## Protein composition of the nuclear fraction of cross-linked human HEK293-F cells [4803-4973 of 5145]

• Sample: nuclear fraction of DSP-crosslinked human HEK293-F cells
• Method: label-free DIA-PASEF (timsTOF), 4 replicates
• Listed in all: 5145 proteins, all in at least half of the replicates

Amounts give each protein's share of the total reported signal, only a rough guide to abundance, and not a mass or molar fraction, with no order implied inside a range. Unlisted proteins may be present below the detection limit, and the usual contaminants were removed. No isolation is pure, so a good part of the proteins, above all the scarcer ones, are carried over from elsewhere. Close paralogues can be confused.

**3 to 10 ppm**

| symbol | accession | protein name | known location |
| --- | --- | --- | --- |
| ABCC4 | O15439 | ATP-binding cassette sub-family C member 4 | basolateral cell membrane and apical cell membrane |
| ABCF3 | Q9NUQ8 | ATP-binding cassette sub-family F member 3 |  |
| ABRAXAS2 | Q15018 | BRISC complex subunit Abraxas 2 | cytoplasm and nucleus |
| ACAP2 | Q15057 | Arf-GAP with coiled-coil, ANK repeat and PH domain-containing protein 2 | cell membrane and endosome membrane |
| ACBD5 | A0A7I2V2Y9 | Acyl-CoA-binding domain-containing protein 5 |  |
| ACY1 | Q03154 | Aminoacylase-1 | cytoplasm |
| ADGRL2 | O95490 | Adhesion G protein-coupled receptor L2 | postsynaptic cell membrane |
| ALDH6A1 | Q02252 | Methylmalonate-semialdehyde/malonate-semialdehyde dehydrogenase [acylating], mitochondrial | mitochondrion |
| ALX4 | Q9H161 | Homeobox protein aristaless-like 4 | nucleus |
| ANKLE2 | Q86XL3 | Ankyrin repeat and LEM domain-containing protein 2 | endoplasmic reticulum |
| ANKRD40 | Q6AI12 | Ankyrin repeat domain-containing protein 40 |  |
| ANKRD52 | Q8NB46 | Serine/threonine-protein phosphatase 6 regulatory ankyrin repeat subunit C |  |
| ANKS1A | Q92625 | Ankyrin repeat and SAM domain-containing protein 1A | cytoplasm and cell projection |
| ARFGEF3 | Q5TH69 | Brefeldin A-inhibited guanine nucleotide-exchange protein 3 | cytoplasm and cytoplasmic vesicle |
| ASL | P04424 | Argininosuccinate lyase |  |
| ATPAF1 | Q5TC12 | ATP synthase mitochondrial F1 complex assembly factor 1 | mitochondrion |
| BAHD1 | Q8TBE0 | Bromo adjacent homology domain-containing 1 protein | nucleus and chromosome |
| BLZF1 | Q9H2G9 | Golgin-45 | Golgi and nucleus |
| BTRC | Q9Y297 | F-box/WD repeat-containing protein 1A | cytoplasm and nucleus |
| C14orf93 | Q9H972 | Uncharacterized protein C14orf93 | secreted |
| C1GALT1 | Q9NS00 | Glycoprotein-N-acetylgalactosamine 3-beta-galactosyltransferase 1 | membrane |
| CABLES1 | Q8TDN4 | CDK5 and ABL1 enzyme substrate 1 | nucleus and cytoplasm |
| CALCOCO2 | Q13137 | Calcium-binding and coiled-coil domain-containing protein 2 | cytoplasm and perinuclear region |
| CCNYL1 | Q8N7R7 | Cyclin-Y-like protein 1 | cell membrane |
| CENPL | Q8N0S6 | Centromere protein L | nucleus and chromosome |
| CEP135 | Q66GS9 | Centrosomal protein of 135 kDa | cytoplasm and cytoskeleton |
| CFAP298-TCP10L | A0A669KBI0 | CFAP298-TCP10L readthrough |  |
| CHMP2B | Q9UQN3 | Charged multivesicular body protein 2b | cytoplasm and cytosol |
| CHMP3 | Q9Y3E7 | Charged multivesicular body protein 3 | cytoplasm and cytosol |
| CMIP | Q8IY22 | C-Maf-inducing protein | nucleus and cytoplasm |
| COBLL1 | Q53SF7 | Cordon-bleu protein-like 1 |  |
| COCH | H0YJW4 | Cochlin |  |
| CRLF3 | Q8IUI8 | Cytokine receptor-like factor 3 | cytoplasm |
| DCLK1 | O15075 | Serine/threonine-protein kinase DCLK1 |  |
| DEAF1 | O75398 | Deformed epidermal autoregulatory factor 1 homolog | nucleus and cytoplasm |
| DGKE | P52429 | Diacylglycerol kinase epsilon | membrane and cytoplasm |
| DHPS | P49366 | Deoxyhypusine synthase |  |
| DMXL1 | Q9Y485 | DmX-like protein 1 |  |
| DPP9 | Q86TI2 | Dipeptidyl peptidase 9 | cytoplasm and cytosol |
| DTNB | O60941 | Dystrobrevin beta | cytoplasm and postsynaptic density |
| DTX3L | Q8TDB6 | E3 ubiquitin-protein ligase DTX3L | cytoplasm and nucleus |
| DVL2 | O14641 | Segment polarity protein dishevelled homolog DVL-2 | cell membrane and cytoplasm |
| ELP5 | Q8TE02 | Elongator complex protein 5 | nucleus and cytoplasm |
| ENPP1 | P22413 | Ectonucleotide pyrophosphatase/phosphodiesterase family member 1 | cell membrane and basolateral cell membrane |
| ERF | P50548 | ETS domain-containing transcription factor ERF | nucleus |
| ETHE1 | O95571 | Persulfide dioxygenase ETHE1, mitochondrial | cytoplasm and nucleus |
| FAM171A2 | A8MVW0 | Protein FAM171A2 | membrane |
| FAM8A1 | Q9UBU6 | Protein FAM8A1 | membrane |
| FBXO46 | Q6PJ61 | F-box only protein 46 |  |
| FCHO2 | Q0JRZ9 | F-BAR domain only protein 2 | membrane and clathrin-coated pit |
| FGD4 | Q96M96 | FYVE, RhoGEF and PH domain-containing protein 4 | cytoplasm and cytoskeleton |
| FKBP2 | P26885 | Peptidyl-prolyl cis-trans isomerase FKBP2 | endoplasmic reticulum |
| FNDC3B | Q53EP0 | Fibronectin type III domain-containing protein 3B | membrane |
| FOXRED1 | Q96CU9 | FAD-dependent oxidoreductase domain-containing protein 1 | mitochondrion |
| FYCO1 | Q9BQS8 | FYVE and coiled-coil domain-containing protein 1 | cytoplasmic vesicle and autophagosome |
| GALNT6 | Q8NCL4 | Polypeptide N-acetylgalactosaminyltransferase 6 | Golgi |
| GLB1 | P16278 | Beta-galactosidase | lysosome and cytoplasm |
| GMPPA | Q96IJ6 | Mannose-1-phosphate guanylyltransferase regulatory subunit alpha | cytoplasm |
| GPRC5C | Q9NQ84 | G-protein coupled receptor family C group 5 member C | cell membrane and cytoplasmic vesicle membrane |
| GPX8 | Q8TED1 | Probable glutathione peroxidase 8 | membrane |
| GTPBP10 | A4D1E9 | GTP-binding protein 10 | nucleus and nucleolus |
| HDAC8 | Q9BY41 | Histone deacetylase 8 | nucleus and chromosome |
| HES4 | Q9HCC6 | Transcription factor HES-4 | nucleus |
| HID1 | Q8IV36 | Protein HID1 | cytoplasm and Golgi |
| HOXB8 | P17481 | Homeobox protein Hox-B8 | nucleus |
| HPSE | Q9Y251 | Heparanase | lysosome and secreted |
| HS1BP3 | Q53T59 | HCLS1-binding protein 3 |  |
| IFT172 | Q9UG01 | Intraflagellar transport protein 172 homolog | cell projection and cilium |
| IKBKB | O14920 | Inhibitor of nuclear factor kappa-B kinase subunit beta | cytoplasm and nucleus |
| ING1 | Q9UK53 | Inhibitor of growth protein 1 | nucleus |
| IRAK1 | P51617 | Interleukin-1 receptor-associated kinase 1 | cytoplasm and nucleus |
| ITFG1 | Q8TB96 | T-cell immunomodulatory protein | secreted and membrane |
| KANK2 | Q63ZY3 | KN motif and ankyrin repeat domain-containing protein 2 | cytoplasm and mitochondrion |
| KCTD9 | Q7L273 | BTB/POZ domain-containing protein KCTD9 |  |
| KIF18A | Q8NI77 | Kinesin-like protein KIF18A | cell projection and ruffle |
| LNPK | Q9C0E8 | Endoplasmic reticulum junction formation protein lunapark | endoplasmic reticulum |
| LRRC14 | Q15048 | Leucine-rich repeat-containing protein 14 | cytoplasm |
| LRRC58 | Q96CX6 | Leucine-rich repeat-containing protein 58 |  |
| LRRC8C | Q8TDW0 | Volume-regulated anion channel subunit LRRC8C | cell membrane and endoplasmic reticulum |
| LSM14B | Q9BX40 | Protein LSM14 homolog B | cytoplasm and cytoplasmic ribonucleoprotein granule |
| LXN | Q9BS40 | Latexin | cytoplasm |
| MARCKS | P29966 | Myristoylated alanine-rich C-kinase substrate | cell membrane and cytoplasm |
| MISP3 | Q96FF7 | Uncharacterized protein MISP3 |  |
| MMAB | Q96EY8 | Corrinoid adenosyltransferase MMAB | mitochondrion |
| MPLKIP | Q8TAP9 | M-phase-specific PLK1-interacting protein | nucleus and cytoplasm |
| MPV17L2 | Q567V2 | Mpv17-like protein 2 | membrane and mitochondrion |
| MSTO1 | Q9BUK6 | Protein misato homolog 1 | mitochondrion and cytoplasm |
| MTIF2 | P46199 | Translation initiation factor IF-2, mitochondrial | mitochondrion |
| MTM1 | Q13496 | Myotubularin | cytoplasm and cell membrane |
| MTMR2 | Q13614 | Phosphatidylinositol-3,5-bisphosphate 3-phosphatase MTMR2 | cytoplasm and early endosome membrane |
| NAA30 | Q147X3 | N-alpha-acetyltransferase 30 | cytoplasm and nucleus |
| NDUFAF2 | Q8N183 | NADH dehydrogenase [ubiquinone] 1 alpha subcomplex assembly factor 2 | mitochondrion |
| NFIA | Q12857 | Nuclear factor 1 A-type | nucleus |
| NHLRC2 | Q8NBF2 | NHL repeat-containing protein 2 | cytoplasm and cytosol |
| NIPSNAP3A | Q9UFN0 | Protein NipSnap homolog 3A | cytoplasm and cytosol |
| NPTN | Q9Y639 | Neuroplastin | cell membrane and postsynaptic density |
| NRAS | P01111 | GTPase NRas | cell membrane and Golgi |
| NUF2 | Q9BZD4 | Kinetochore protein Nuf2 | nucleus and chromosome |
| P3H2 | Q8IVL5 | Prolyl 3-hydroxylase 2 | endoplasmic reticulum and sarcoplasmic reticulum |
| PABIR2 | G1UD79 | PABIR family member 2 |  |
| PDK3 | Q15120 | [Pyruvate dehydrogenase (acetyl-transferring)] kinase isozyme 3, mitochondrial | mitochondrion |
| PFKFB3 | Q16875 | 6-phosphofructo-2-kinase/fructose-2,6-bisphosphatase 3 |  |
| PHLDB1 | Q86UU1 | Pleckstrin homology-like domain family B member 1 |  |
| PLCB3 | Q01970 | 1-phosphatidylinositol 4,5-bisphosphate phosphodiesterase beta-3 | cytoplasm and membrane |
| PLCB4 | Q15147 | 1-phosphatidylinositol 4,5-bisphosphate phosphodiesterase beta-4 | cell membrane |
| PLCD3 | Q8N3E9 | 1-phosphatidylinositol 4,5-bisphosphate phosphodiesterase delta-3 | membrane and cytoplasm |
| PLEKHG1 | Q9ULL1 | Pleckstrin homology domain-containing family G member 1 |  |
| PMVK | Q15126 | Phosphomevalonate kinase | cytoplasm and cytosol |
| PODXL | O00592 | Podocalyxin | apical cell membrane and cell projection |
| POGLUT3 | Q7Z4H8 | Protein O-glucosyltransferase 3 | endoplasmic reticulum |
| PPP6R1 | Q9UPN7 | Serine/threonine-protein phosphatase 6 regulatory subunit 1 | cytoplasm |
| PRDM4 | Q9UKN5 | PR domain zinc finger protein 4 | nucleus |
| PREPL | Q4J6C6 | Prolyl endopeptidase-like | cytoplasm and cytosol |
| PROSER1 | Q86XN7 | Proline and serine-rich protein 1 |  |
| PRR11 | Q96HE9 | Proline-rich protein 11 | cytoplasm and nucleus |
| PRXL2A | Q9BRX8 | Peroxiredoxin-like 2A | cytoplasm and secreted |
| PTGES2 | Q9H7Z7 | Prostaglandin E synthase 2 | Golgi and cytoplasm |
| PTPN6 | P29350 | Tyrosine-protein phosphatase non-receptor type 6 | cytoplasm and nucleus |
| PTRH2 | Q9Y3E5 | Peptidyl-tRNA hydrolase 2, mitochondrial | mitochondrion |
| PYROXD1 | Q8WU10 | Pyridine nucleotide-disulfide oxidoreductase domain-containing protein 1 | nucleus and cytoplasm |
| R3HDM1 | Q15032 | R3H domain-containing protein 1 |  |
| RABGAP1 | Q9Y3P9 | Rab GTPase-activating protein 1 | cytoplasm and cytosol |
| RALGAPA1 | A0A1B0GUI1 | Ral GTPase activating protein catalytic subunit alpha 1 |  |
| RBIS | Q8N0T1 | Ribosomal biogenesis factor | nucleus and nucleolus |
| RNF8 | O76064 | E3 ubiquitin-protein ligase RNF8 | nucleus and cytoplasm |
| RPAP1 | Q9BWH6 | RNA polymerase II-associated protein 1 | nucleus |
| RRAS | P10301 | Ras-related protein R-Ras | cell membrane |
| S100PBP | Q96BU1 | S100P-binding protein | nucleus |
| SCAP | Q12770 | Sterol regulatory element-binding protein cleavage-activating protein | endoplasmic reticulum and Golgi |
| SCIN | Q9Y6U3 | Scinderin | cytoplasm and cytoskeleton |
| SEC14L1 | Q92503 | SEC14-like protein 1 | cytoplasm and Golgi |
| SERINC1 | Q9NRX5 | Serine incorporator 1 | endoplasmic reticulum |
| SETD3 | Q86TU7 | Actin-histidine N-methyltransferase | cytoplasm and nucleus |
| SH3BP4 | Q9P0V3 | SH3 domain-binding protein 4 | membrane and clathrin-coated pit |
| SH3KBP1 | Q96B97 | SH3 domain-containing kinase-binding protein 1 | cytoplasm and cytoskeleton |
| SIX5 | Q8N196 | Homeobox protein SIX5 | cytoplasm and nucleus |
| SKA3 | Q8IX90 | Spindle and kinetochore-associated protein 3 | cytoplasm and cytoskeleton |
| SKIL | P12757 | Ski-like protein |  |
| SMG6 | Q86US8 | Telomerase-binding protein EST1A | nucleus and nucleolus |
| SMG9 | Q9H0W8 | Nonsense-mediated mRNA decay factor SMG9 |  |
| SNAPIN | O95295 | SNARE-associated protein Snapin | membrane and cytoplasm |
| SNX12 | Q9UMY4 | Sorting nexin-12 | membrane |
| SP9 | P0CG40 | Transcription factor Sp9 | nucleus |
| SRCIN1 | Q9C0H9 | SRC kinase signaling inhibitor 1 | cytoplasm and cytoskeleton |
| SSX2IP | Q9Y2D8 | Afadin- and alpha-actinin-binding protein | cell junction and adherens junction |
| SYAP1 | Q96A49 | Synapse-associated protein 1 | cytoplasm and perinuclear region |
| TADA2A | A0A024R0Y4 | Transcriptional adapter |  |
| TAF4B | Q92750 | Transcription initiation factor TFIID subunit 4B | nucleus and cytoplasm |
| TBC1D7 | Q9P0N9 | TBC1 domain family member 7 | lysosome and cytoplasmic vesicle |
| TEAD3 | A0A7P0SNI2 | Transcriptional enhancer factor TEF-5 |  |
| TENT4A | Q5XG87 | Terminal nucleotidyltransferase 4A | cytoplasm and nucleus |
| TET1 | Q8NFU7 | Methylcytosine dioxygenase TET1 | nucleus and chromosome |
| TGFBRAP1 | Q8WUH2 | Transforming growth factor-beta receptor-associated protein 1 | cytoplasm and early endosome |
| TIMM17B | O60830 | Mitochondrial import inner membrane translocase subunit Tim17-B | mitochondrion |
| TIMM22 | Q9Y584 | Mitochondrial import inner membrane translocase subunit Tim22 | mitochondrion |
| TIMM8B | Q9Y5J9 | Mitochondrial import inner membrane translocase subunit Tim8 B | mitochondrion |
| TNIP1 | Q15025 | TNFAIP3-interacting protein 1 | cytoplasm and nucleus |
| TOM1L1 | O75674 | TOM1-like protein 1 | Golgi and endosome membrane |
| TOPORS | Q9NS56 | E3 ubiquitin-protein ligase Topors | nucleus and pml body |
| TPMT | P51580 | Thiopurine S-methyltransferase | cytoplasm |
| TRAIP | Q9BWF2 | E3 ubiquitin-protein ligase TRAIP | nucleus and nucleoplasm |
| TRAPPC13 | A5PLN9 | Trafficking protein particle complex subunit 13 |  |
| TRIM38 | O00635 | E3 ubiquitin-protein ligase TRIM38 | cytoplasm |
| TRIM4 | Q9C037 | E3 ubiquitin-protein ligase TRIM4 | cytoplasm |
| TTC9C | Q8N5M4 | Tetratricopeptide repeat protein 9C |  |
| UBL4A | P11441 | Ubiquitin-like protein 4A | cytoplasm and cytosol |
| UEVLD | Q8IX04 | Ubiquitin-conjugating enzyme E2 variant 3 |  |
| USP33 | Q8TEY7 | Ubiquitin carboxyl-terminal hydrolase 33 | cytoplasm and perinuclear region |
| VPS13D | Q5THJ4 | Intermembrane lipid transfer protein VPS13D |  |
| ZBTB17 | Q13105 | Zinc finger and BTB domain-containing protein 17 | nucleus |
| ZNF536 | O15090 | Zinc finger protein 536 | nucleus |